## PA1809 (Probable permease of ABC transporter), Pseudomonas aeruginosa [Q9I2T5]

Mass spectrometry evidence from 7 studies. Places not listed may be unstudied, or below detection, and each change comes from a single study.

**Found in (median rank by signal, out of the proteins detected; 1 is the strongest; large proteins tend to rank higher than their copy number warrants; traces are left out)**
* cultured cells (Pseudomonas aeruginosa with Pseudomonas phage WCHPA-P1): rank 1300 of 3400 (1 study)
* cultured cells: rank 1900 of 3500 (6 studies, 570 to 2200)
* cultured cells (Pseudomonas aeruginosa with Pseudomonas phage phiKZ): rank 2100 of 3300 (1 study)

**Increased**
* carbenicillin (4 h) vs untreated 4 h control — Pseudomonas aeruginosa clinical isolate LESB58 grown in cation-adjusted Mueller-Hinton broth — 18-fold (n=4)
* oxaborole-resistant mutant 5 vs wild type — Pseudomonas aeruginosa cultured in LB medium to early stationary phase — 2.1-fold (n=4)
* oxaborole-resistant mutant 7 vs wild type — Pseudomonas aeruginosa cultured in LB medium to early stationary phase — 2.2-fold (n=4)
* oxaborole-resistant mutant 11 vs wild type — Pseudomonas aeruginosa cultured in LB medium to early stationary phase — 2.1-fold (n=4)